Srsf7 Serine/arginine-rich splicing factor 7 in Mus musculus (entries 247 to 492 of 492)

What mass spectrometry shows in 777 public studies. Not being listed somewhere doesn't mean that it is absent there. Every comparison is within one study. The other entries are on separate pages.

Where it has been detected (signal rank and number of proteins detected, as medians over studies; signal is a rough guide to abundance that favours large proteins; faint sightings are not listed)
- adipose tissue: no. 1200 of 6500 (1 study)
- hypothalamus: no. 1100 of 5000 (8 studies, middle half 960 to 1200)
- brain: no. 1100 of 5200 (40 studies, middle half 880 to 1700)
- liver: no. 1100 of 4800 (85 studies, middle half 830 to 1400)
- liver endothelial cells: no. 1000 of 4100 (1 study)
- activated splenocytes: no. 1100 of 5000 (1 study)
- lung adenocarcinoma cells: no. 1200 of 5500 (1 study)
- bone marrow-derived dendritic cells (Mus musculus with Murine coronavirus): no. 820 of 2600 (1 study)
- suprachiasmatic nucleus: no. 640 of 1500 (1 study)
- kidney: no. 1200 of 5100 (24 studies, middle half 810 to 1700)
- striatum: no. 1200 of 4900 (10 studies, middle half 1000 to 1900)
- epididymal white adipose tissue: no. 1200 of 5300 (4 studies, 1200 to 1400)
- abscess interface (Mus musculus with Staphylococcus aureus): no. 790 of 2200 (1 study)
- hippocampus: no. 1100 of 4100 (40 studies, middle half 920 to 1500)
- right atrium: no. 1300 of 5500 (2 studies, 570 to 2000)
- cerebral cortex: no. 1200 of 4400 (16 studies, middle half 710 to 1500)
- ileum (Mus musculus with Schistosoma mansoni): no. 570 of 1100 (1 study)
- 3T3-L1 adipocytes: no. 950 of 3000 (1 study)
- superior mesenteric artery: no. 870 of 2400 (1 study)
- left ventricle: no. 1200 of 4900 (4 studies, 1000 to 1700)
- left atrium: no. 1300 of 5300 (2 studies, 630 to 2000)
- brown adipose tissue: no. 1200 of 4600 (7 studies, 940 to 1800)
- forebrain: no. 1200 of 4700 (2 studies, 970 to 1500)
- cortex: no. 970 of 2900 (2 studies, 780 to 1200)
- pericytes: no. 1300 of 5000 (1 study)
- kidney (Mus musculus with Mouse kidney parvovirus): no. 830 of 2100 (1 study)
- cortical neurons (Mus musculus with West Nile virus): no. 1300 of 4800 (1 study)
- liver sinusoidal endothelial cells: no. 1500 of 6500 (1 study)
- prostate: no. 1000 of 3100 (2 studies, 800 to 1300)
- lung fibroblasts: no. 1600 of 7100 (1 study)
- liver-recruited macrophages: no. 1300 of 4600 (1 study)
- colon epithelial cells: no. 1300 of 4700 (5 studies, 490 to 5000)
- alveolar type 2 cells: no. 1200 of 3700 (1 study)
- pulmonary artery smooth muscle cells: no. 950 of 2200 (1 study)
- spinal cord: no. 1200 of 3400 (4 studies, 760 to 2100)
- lymph node fibroblastic reticular cells: no. 1100 of 2800 (1 study)
- synovial fluid cells: no. 1200 of 3100 (1 study)
- heart: no. 1300 of 4000 (26 studies, middle half 970 to 1600)
- kidney cortex: no. 890 of 1800 (1 study)
- pancreatic cancer organoids: no. 1600 of 5100 (1 study)
- muscle: no. 1300 of 3500 (2 studies, 1200 to 1500)
- heart left ventricle: no. 1300 of 3500 (6 studies, 700 to 2800)
- cardiac endothelial cells: no. 1100 of 2100 (1 study)
- ear dermis: no. 1000 of 2000 (1 study)
- oocytes and preimplantation embryos: no. 1200 of 2600 (1 study)
- nucleus accumbens: no. 1700 of 5400 (1 study)
- E0771 cells: no. 1800 of 6000 (1 study)
- soleus muscle: no. 1600 of 4800 (5 studies, 1300 to 1600)
- skeletal muscle: no. 1500 of 3800 (9 studies, middle half 810 to 1500)
- blood plasma: no. 1200 of 2400 (1 study)
- hippocampal slice culture: no. 1000 of 1800 (1 study)
- spinal cord neural stem cells: no. 1800 of 5400 (1 study)
- prefrontal cortex: no. 1900 of 5600 (4 studies, 1700 to 2300)
- sperm: no. 1600 of 4200 (3 studies, 1400 to 2500)
- cortical projection neurons: no. 940 of 1400 (1 study)
- medial prefrontal cortex: no. 1200 of 2400 (1 study)
- saliva: no. 1300 of 2700 (1 study)
- full-grown oocytes: no. 1500 of 3200 (2 studies, 1200 to 1700)
- KP-1 cells: no. 1600 of 3600 (1 study)
- thalamus: no. 2500 of 8800 (1 study)
- bone marrow-derived macrophages (Mus musculus with Mycobacterium avium): no. 1200 of 2100 (1 study)
- back skin dermis: no. 1200 of 1900 (1 study)
- cardiomyocytes: no. 2100 of 5800 (2 studies, 1500 to 2700)
- B16-F10 cells: no. 2400 of 7400 (1 study)
- GT1-7 cells: no. 1800 of 3700 (1 study)
- Hoxb8-derived macrophages: no. 1900 of 4300 (1 study)
- diaphragm: no. 2300 of 6100 (1 study)
- motor cortex: no. 1300 of 2100 (1 study)
- gastrocnemius muscle: no. 1700 of 3400 (5 studies, 1200 to 2200)
- embryo head: no. 2600 of 7400 (1 study)
- quadriceps muscle: no. 1900 of 4000 (3 studies, 830 to 2000)
- gastric epithelial cells: no. 2100 of 4400 (1 study)
- 1-cell embryo: no. 1600 of 2500 (1 study)
- ventral tegmental area: no. 1900 of 3200 (1 study)
- Purkinje cells: no. 1700 of 2600 (1 study)
- cortico-hippocampal neurons: no. 2100 of 3800 (1 study)
- retinal progenitor cells: no. 2400 of 4700 (1 study)
- KPK cells: no. 2300 of 3700 (1 study)
- ML-1 cells: no. 3600 of 7100 (1 study)

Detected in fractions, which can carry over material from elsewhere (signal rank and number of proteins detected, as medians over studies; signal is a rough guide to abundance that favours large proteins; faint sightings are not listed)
- liver, nucleus: no. 32 of 2800 (1 study)
- brain, nucleus: no. 47 of 3100 (1 study)
- pachytene/diplotene/diakinesis spermatocytes, chromatin: no. 41 of 2000 (1 study)
- iKras PDAC cells, RNA-bound proteins (OOPS interface): no. 47 of 2200 (1 study)
- pluripotent stem cells, chromatin: no. 82 of 5600 (1 study)
- embryonic stem cells, chromatin: no. 72 of 3400 (6 studies, 23 to 150)
- leptotene/zygotene spermatocytes, chromatin: no. 71 of 1700 (1 study)
- Neuro-2a cells, insoluble fraction: no. 61 of 800 (1 study)
- C2C12 cells, nucleus: no. 170 of 5800 (1 study)
- early differentiated embryonic stem cells, chromatin: no. 150 of 4200 (1 study)
- kidney, nuclear extract: no. 210 of 7200 (1 study)
- retina, membranes: no. 160 of 4200 (1 study)
- epiblast stem cells, chromatin: no. 160 of 4000 (1 study)
- small intestinal epithelial cells, membranes: no. 220 of 6400 (1 study)
- brain microvessels, microvascular fragments: no. 270 of 9100 (1 study)
- hepatic stellate cells, membranes: no. 180 of 3900 (1 study)
- bone marrow neutrophils, neutrophil extracellular traps: no. 210 of 4600 (1 study)
- stem cells, chromatin: no. 210 of 4300 (1 study)
- MIN6 cells, extracellular vesicles: no. 110 of 1100 (1 study)
- liver, nuclear extract: no. 270 of 6500 (1 study)
- embryonic stem cells, nuclear extract: no. 190 of 3200 (2 studies, 170 to 210)
- mesothelial cells, membranes: no. 260 of 6000 (1 study)
- cortical neuron soma, soma: no. 270 of 5800 (1 study)
- forebrain excitatory neurons, nucleus: no. 170 of 2100 (1 study)
- bone marrow neutrophils, neutrophil extracellular traps (Mus musculus with SFTS virus): no. 240 of 4200 (1 study)
- retina outer nuclear layer, outer nuclear layer: no. 230 of 3200 (1 study)
- bone marrow, membranes: no. 390 of 8500 (1 study)
- T-cell blasts, exosomes: no. 240 of 3100 (1 study)
- Engelbreth-Holm-Swarm sarcoma, extracellular matrix: no. 180 of 1600 (1 study)
- dental epithelium, cytoplasm: no. 130 of 790 (1 study)
- lung, nuclear extract: no. 420 of 7400 (1 study)
- bone marrow, cytoplasm: no. 460 of 7300 (1 study)
- small intestinal epithelial cells, cytosol: no. 380 of 4900 (1 study)
- liver, pericentric heterochromatin: no. 270 of 2100 (1 study)
- cerebral cortex, cytosol: no. 590 of 8200 (1 study)
- RAW264.7 cells, extracellular vesicles: no. 220 of 930 (1 study)
- hippocampus, cytosol: no. 640 of 7800 (1 study)
- cancer-associated fibroblasts, culture medium: no. 420 of 3400 (1 study)
- embryonic fibroblasts, chromatin gradient fraction 3: no. 240 of 990 (1 study)
- embryonic fibroblasts, chromatin gradient fraction 2: no. 340 of 1900 (1 study)
- embryonic stem cells, mitotic chromosomes: no. 450 of 3100 (1 study)
- hepatic stellate cells, cytosol: no. 460 of 3100 (1 study)
- embryonic stem cells, nucleus: no. 610 of 5400 (2 studies, 200 to 1000)
- mesothelial cells, cytosol: no. 550 of 4200 (1 study)
- 8661 pancreatic cancer cells, culture medium: no. 450 of 2600 (1 study)
- embryonic fibroblasts, chromatin gradient fraction 4: no. 420 of 1900 (1 study)
- C2C12 cells, cytoplasm: no. 810 of 6900 (1 study)
- induced regulatory T cells, cell surface: no. 480 of 2400 (1 study)
- testis, 80S ribosomes: no. 390 of 1300 (1 study)
- dental epithelium, nucleus: no. 510 of 2000 (1 study)
- J774 macrophages, light membranes: no. 630 of 3100 (1 study)
- pancreas, soluble fraction: no. 740 of 4000 (1 study)
- bone marrow-derived dendritic cells, phagosomes: no. 600 of 2300 (1 study)
- pancreatic cancer cells, culture medium: no. 690 of 2800 (1 study)
- embryonic stem cells, cytosol: no. 760 of 3300 (1 study)
- 9091 pancreatic cancer cells, culture medium: no. 700 of 2700 (1 study)
- primary hepatocytes, culture medium: no. 740 of 2900 (1 study)
- heart left ventricle, soluble fraction: no. 860 of 3800 (1 study)
- liver, cytoplasm: no. 1100 of 6600 (1 study)
- brain, pericentric heterochromatin: no. 800 of 2800 (1 study)
- iKras PDAC cells, OOPS organic phase: no. 810 of 2800 (1 study)
- RAW264.7 cells, phagosomes: no. 810 of 2800 (1 study)
- spinal cord, insoluble fraction: no. 970 of 3800 (1 study)
- brown adipocytes, mitochondria: no. 940 of 3200 (1 study)
- T-cell blasts, T-cell immunological synaptosomes: no. 960 of 3300 (1 study)
- gonadal white adipocytes, culture medium: no. 1400 of 6900 (1 study)
- liver, post-nuclear supernatant: no. 1100 of 3800 (1 study)
- cerebral cortex, synaptosomes: no. 1900 of 8100 (1 study)
- hippocampus, synaptosomes: no. 2000 of 8100 (1 study)
- cerebral cortex, synaptoneurosomes: no. 2200 of 8600 (1 study)

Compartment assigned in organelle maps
- nucleus, non-chromatin: E14TG2a cells
- nucleus: liver

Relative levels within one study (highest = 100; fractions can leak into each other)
- blastocyst 100, morula 35, 1-cell embryo 14
- intestinal crypt (Paneth cell-enriched) 100, intestinal villus 30, intestinal smooth muscle 27
- blastocyst 100, morula 70, 8-cell embryo 52, 4-cell embryo 37, down to MII oocytes 29
- liver nucleus 100, brain nucleus 98, liver pericentric heterochromatin 11, brain pericentric heterochromatin 1
- microglia 100, cultured microglia 25, BV-2 cells 20
- bone marrow 100, spleen 88, liver 57, brain 54, down to lung 14
- dorsal root ganglion 100, paw skin 91, dorsal spinal cord 45, sciatic nerve 28
- fractions of neural stem cells: nucleus 100, cytosol 33, whole 27
- rod photoreceptors 100, cone photoreceptors 76, retina 24
- fractions of 4T1 cells: small extracellular vesicles 100, 2800 g pellet 57, large extracellular vesicles 37, blebbisomes 19, down to motile vesicles 4

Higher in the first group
- blastocysts from C57BL/6J female x PWK/PhJ male mice, cultured in vitro from 8-cell embryos vs full-grown oocytes of C57BL/6J female mice; blastocyst vs full-grown oocyte: 6.9-fold (n=2)
- cochleae of male BALB/c mice vs cochleae of adult male BALB/c mice; neonatal vs normal-hearing adult: quantified only in Neonate (n=3)
- decellularized extracellular matrix of colon from mice; DSS colitis day 80 vs healthy: 1.7-fold (n=5)
- corpus callosum of mice; lysolecithin lesion at 7 dpi vs no injection: 1.7-fold (n=4)
- cultured mouse cells with mutant ZNG1 vs cultured mouse cells with wild-type ZNG1; ZNG1 mutant vs wild type, both with Beng50: 1.5-fold (n=4)
- mouse embryonic stem cell-derived gastruloids; 96 h vs 0 h: 1.6-fold (n=3)
- mouse embryonic stem cell-derived gastruloids; 120 h vs 0 h: 1.5-fold (n=3)
- mouse HL-1 cardiomyocyte cells; hypoxia (10% O2) 48 h vs normoxia: 1.6-fold (n=3)
- intestinal epithelial cells isolated from the colon of mice; wild-type Citrobacter rodentium infection vs uninfected: 1.3-fold (n=2)
- kidney of adult mice; unilateral ureteral obstruction vs sham operation: 2.1-fold (n=5)
- cultured primary mouse mast cells; IL-4 vs untreated: 1.6-fold (n=4)
- cultured primary mouse mast cells; IgE and IL-4 vs untreated: 1.9-fold (n=4)
- cultured primary mouse mast cells; IgE and IL-33 vs untreated: 1.6-fold (n=4)
- cultured primary mouse mast cells; IL-4 and IL-33 vs untreated: 1.7-fold (n=4)
- cultured primary mouse mast cells; IgE, IL-4 and IL-33 vs untreated: 1.5-fold (n=4)
- mouse embryonic fibroblast (MEF) cells; osmotic stress (sucrose 450 mosm/L, 24 h) vs control medium, both mock transfected: 1.8-fold (n=5)
- oocyte-like cells (mini-oocytes) induced in culture from mouse embryonic stem cells vs fully grown oocytes collected from ovaries of mice; 4F mini-oocytes (day 21) vs in vivo fully grown oocytes: 4.6-fold (n=3)
- mouse oocytes and pre-implantation embryos, zona pellucida removed; morula vs 8-cell embryo: quantified only in Morula (n=2)
- mouse NIH-3T3 fibroblasts; valinomycin vs vehicle: 1.7-fold (n=3)
- skin of mice; skin incision vs sham: 2.6-fold (n=3)
- sorted male germ cells from mouse testis; early diplotene vs late pachytene spermatocytes: 1.6-fold (n=3)
- testis of six-week-old male C57 mice; NHWD870 (4 mg/kg, 3 weeks) vs untreated: 1.4-fold (n=3)
- triceps muscle of mice; exercise training vs sedentary: 1.7-fold (n=5)

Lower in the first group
- primary B cells from mouse lymph nodes, activated in culture; LPS + IL-4 stimulation vs naive: 2.5-fold (n=3)
- primary B cells from mouse lymph nodes; activated vs naive: 2-fold (n=3)
- B cells purified from lymph nodes of adult C57BL/6 mice; anti-CD40 (40 h) vs naive: 1.8-fold (n=3)
- B cells purified from lymph nodes of adult C57BL/6 mice; anti-IgM + anti-CD40 (40 h) vs naive: 1.5-fold (n=3)
- brain of C57BL/6J mice; 4 weeks vs 1 week of age: 1.5-fold (n=9)
- EpCAM+ colonic epithelial cells sorted from distal colon of C57BL/6 mice; CRM12 C. rodentium-attached cells (6 dpi) vs uninfected: 1.3-fold (n=3)
- mouse EPP2 pancreatic cancer cells with doxycycline-induced Cas9; Elp3 knockout vs control, both with 50 nM rapamycin: 1.6-fold (n=5)
- mouse EPP2 pancreatic cancer cells with doxycycline-induced Cas9; 50 nM rapamycin (40 h) vs DMSO in Ctu1 knockout cells: 1.6-fold (n=5)
- neutrophils differentiated from mouse Hoxb8 cells for 4 days vs mouse Hoxb8 cell-derived progenitors, before differentiation; day 4 neutrophils vs day 0 progenitors, control cells: 1.5-fold (n=3)
- immortalized mouse macrophages (wild type); LPS (24 h) vs untreated: 1.6-fold (n=3)
- immortalized mouse macrophages with CRISPR MARCKS knockout; LPS (6 h) vs untreated, in MARCKS knockout cells: 1.6-fold (n=3)
- immortalized mouse macrophages with CRISPR MARCKS knockout; LPS (24 h) vs untreated, in MARCKS knockout cells: 1.9-fold (n=3)
- mini-gut organoids grown from mouse Lgr5+ intestinal stem cells in Matrigel; differentiated enterocyte-like state (Wnt inhibition with IWP-2) vs crypt-like state (Wnt stimulation with CHIR99021): 1.7-fold (n=3)
- mini-gut organoids grown in Matrigel from mouse Lgr5+ intestinal stem cells; differentiated (Wnt inhibition, IWP-2) vs crypt-like (Wnt stimulation, CHIR99021): 1.7-fold (n=3)
- kidney of C57BL/6J mice; 4 weeks vs 1 week of age: 1.6-fold (n=10)
- neocortex lysate of CD-1 mice; P0 vs E17: 1.6-fold (n=3)
- oocytes isolated from mouse ovaries; postnatal day 5 vs day 2: 1.6-fold (n=6)
- oocytes isolated from mouse ovaries; postnatal day 15 vs day 10: 2-fold (n=6)
- pancreatic islets of female mice; beta-cell Vps41 knockout vs floxed control: 1.6-fold (n=3)
- primary hepatocytes isolated from liver of adult male C57BL/6NTac mice and 2D-cultured vs liver of adult male C57BL/6NTac mice; 24 h 2D culture of primary hepatocytes vs whole liver: 1.5-fold (n=8)
- subcutaneous white adipose tissue of adult male C57BL/6 mice; high-fat diet vs control diet: 1.6-fold (n=6)
- subcutaneous white adipose tissue of male C57BL/6J mice; cold (5 °C) vs thermoneutral (30 °C), 3 weeks: 1.6-fold (n=5)

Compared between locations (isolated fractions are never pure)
- extracellular vesicles from mouse 4T1 breast cancer cells; MoVes vs small EVs: 22-fold lower (n=3)
- extracellular vesicles from mouse 4T1 breast cancer cells; MoVes vs large EVs: 10-fold lower (n=3)
- Mus musculus brain; pericentric heterochromatin vs whole nuclei, brain: 61-fold lower (n=3)
- Mus musculus; brain capillary fraction vs whole brain lysate: 2.2-fold higher (n=4)
- Mus musculus; isolated brain endothelial cells vs full brain tissue: 6.2-fold higher (n=4)
- Mus musculus; GFP-positive interneurons vs GFP-negative cells, both from sham mice: 1.9-fold higher (n=6)
- Mus musculus; dorsal spinal cord vs dorsal root ganglia: 2.1-fold lower (n=6)
- laser-capture microdissected regions of mouse small intestine; crypt region (Paneth cell-enriched) vs villi: 3.4-fold higher (n=3)
- laser-capture microdissected regions of mouse small intestine; crypt region (Paneth cell-enriched) vs smooth muscle: 3.7-fold higher (n=3)
- Mus musculus; kidney vs brain: 1.4-fold lower (n=2)
- Mus musculus liver; pericentric heterochromatin vs whole nuclei, liver: 7.2-fold lower (n=3)
- Mus musculus; liver vs brain: 1.4-fold lower (n=2)
- Mus musculus nuclear extract; lung vs liver, ZT7: 2.5-fold lower (n=3)
- mouse neural stem cells; nucleus vs whole cell input: 3.7-fold higher (n=4)
- mouse neural stem cells; nucleus vs cytosol: 3-fold higher (n=4)
- Mus musculus; outer nuclear layer vs photoreceptor segments, in control mice: 6.7-fold higher (n=6)
- Mus musculus T-cell blasts; TIS vs parental cell lysate: 4.7-fold lower (n=3)
- Mus musculus T-cell blasts; exosomes vs parental cell lysate: 3.4-fold higher (n=3)
- Mus musculus T-cell blasts; TIS vs parental cell lysate: 2.5-fold lower (n=3)
- Mus musculus; thymus vs spleen: 2.7-fold lower (n=3)

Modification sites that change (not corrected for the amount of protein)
- S192 and/or S194 and/or S196 phosphorylation (Q8BL97): mouse 3T3-L1 adipocytes differentiated in culture; dexamethasone vs untreated, both insulin-stimulated: 2.2-fold higher (n=4)
- S192 and/or S194 and/or S196 phosphorylation (Q8BL97): mouse 3T3-L1 adipocytes differentiated in culture; dexamethasone vs untreated, both unstimulated: 1.7-fold higher (n=4)
- S200 phosphorylation (Q8BL97): mouse 3T3-L1 adipocytes differentiated in culture; chronic insulin vs untreated, both insulin-stimulated: 1.8-fold higher (n=4)
- S202 and/or S204 phosphorylation (Q8BL97): mouse 3T3-L1 adipocytes differentiated in culture; chronic insulin vs untreated, both insulin-stimulated: 1.7-fold higher (n=4)
- S210 phosphorylation (Q8BL97): mouse 3T3-L1 adipocytes differentiated in culture; dexamethasone vs untreated, both insulin-stimulated: 1.5-fold higher (n=4)
- S210 phosphorylation (Q8BL97): mouse Ba/F3 pro-B cells expressing JAK2; JAK2 V617F vs wild-type JAK2, both untreated: 1.7-fold lower (n=4)
- S210 phosphorylation (Q8BL97): quiescent primary lung fibroblasts from mice, grown to confluence in culture; 32 °C vs 37 °C, both in 350 mOsm/l medium: 1.5-fold lower (n=2)
- S212 phosphorylation (Q8BL97): mouse 3T3-L1 adipocytes differentiated in culture; chronic insulin vs untreated, both insulin-stimulated: 1.8-fold higher (n=4)
- S212 phosphorylation (Q8BL97): mouse 3T3-L1 adipocytes differentiated in culture; dexamethasone vs untreated, both insulin-stimulated: 1.6-fold higher (n=4)
- S212 phosphorylation (Q8BL97): mouse 3T3-L1 adipocytes differentiated in culture; TNF vs untreated, both insulin-stimulated: 1.6-fold higher (n=4)
- S212 phosphorylation (Q8BL97): mouse Ba/F3 pro-B cells expressing JAK2; JAK2 V617F vs wild-type JAK2, both untreated: 1.7-fold lower (n=4)
- S212 phosphorylation (Q8BL97): brain (anterior left hemisphere) of mice; P301S (PS19) tauopathy model vs wild type: 1.6-fold lower (n=4)
- S212 phosphorylation (Q8BL97): quiescent primary lung fibroblasts from mice, grown to confluence in culture; 32 °C vs 37 °C, both in 350 mOsm/l medium: 2.3-fold lower (n=2)
- S216 phosphorylation (Q8BL97): mouse Ba/F3 pro-B cells expressing JAK2; EPO vs untreated, wild-type JAK2: 1.6-fold lower (n=4)
- S216 phosphorylation (Q8BL97): mouse NIH3T3 cell clones stably expressing human Erk1; BVD-523 vs no inhibitor, Erk1 R84S, day 3: 2.3-fold higher (n=3)
- S221 and/or S223 phosphorylation (Q8BL97): mouse 3T3-L1 adipocytes differentiated in culture; dexamethasone vs untreated, both insulin-stimulated: 2-fold higher (n=4)
- S221 and/or S223 phosphorylation (Q8BL97): mouse 3T3-L1 adipocytes differentiated in culture; dexamethasone vs untreated, both unstimulated: 1.9-fold higher (n=4)
- S252 phosphorylation (Q8BL97): hippocampus of adult male C57BL/6N mice; pilocarpine-induced status epilepticus vs mock treatment, both 24 h after, diazepam given to both: 4.3-fold higher (n=4)
- S256 phosphorylation (Q8BL97): hippocampus of adult male C57BL/6N mice; pilocarpine-induced status epilepticus vs mock treatment, both 24 h after, diazepam given to both: 3.6-fold higher (n=4)
- S262 phosphorylation (Q8BL97): mouse Ba/F3 pro-B cells expressing JAK2; EPO vs untreated, wild-type JAK2: 1.6-fold higher (n=4)